**Arabidopsis thaliana Serine carboxypeptidase-like 26 (SCPL26) [Q9ZQQ0]**

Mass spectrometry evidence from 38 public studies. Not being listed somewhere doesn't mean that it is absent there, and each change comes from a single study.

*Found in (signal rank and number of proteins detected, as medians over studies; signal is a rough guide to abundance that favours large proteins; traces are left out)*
  leaf epidermis	#1000 of 3700 (1 study)
  leaf epidermis (Arabidopsis thaliana with Fusarium graminearum)	#1200 of 3600 (1 study)
  seed	#1500 of 4600 (2 studies, 910 to 2100)
  root	#1800 of 6600 (5 studies, 1200 to 4100)
  seedling	#1600 of 4300 (15 studies, middle half 1300 to 1900)
  leaf	#1500 of 3000 (7 studies, 1400 to 2300)
  whole plant	#1900 of 4600 (5 studies, 1200 to 2400)
  seedling (Arabidopsis thaliana with Actinacidiphila cocklensis)	#1500 of 2400 (1 study)
  shoot	#2400 of 5200 (4 studies, 1600 to 3300)
  cell suspension culture	#3100 of 4800 (1 study)

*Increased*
  seeds of Arabidopsis thaliana Col-0 | 72 h vs 48 h after imbibition | 3.1x (n=3)
  Arabidopsis thaliana Col-0 plants | carbon starvation vs control with carbon | 1.8x (n=4)

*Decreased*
  seeds of Arabidopsis thaliana accession Cvi-0 | imbibed (48 h) vs after-ripened seeds, monosomal fraction | 1.9x (n=3)
  seeds of Arabidopsis thaliana accession Cvi-0 vs seeds of Arabidopsis thaliana accession Col-0 | Cvi-0 vs Col-0, imbibed seeds, monosomal fraction | 6.7x (n=3)
  seeds of Arabidopsis thaliana accession Cvi-0 vs seeds of Arabidopsis thaliana accession Col-0 | Cvi-0 vs Col-0, imbibed seeds, polysomal fraction | 4.3x (n=3)
  Arabidopsis thaliana Col-0 plants | nitrogen starvation vs control with nitrogen | 1.7x (n=4)
  Arabidopsis thaliana plants | nitrogen starvation vs control with nitrogen, in atg5 knockout | 3.2x (n=4)
  Arabidopsis thaliana plants | nitrogen starvation vs control with nitrogen, in atg7 knockout | 2.1x (n=4)
  Arabidopsis thaliana plants | nitrogen starvation vs control with nitrogen, in atg8 nine-gene mutant | 2.3x (n=4)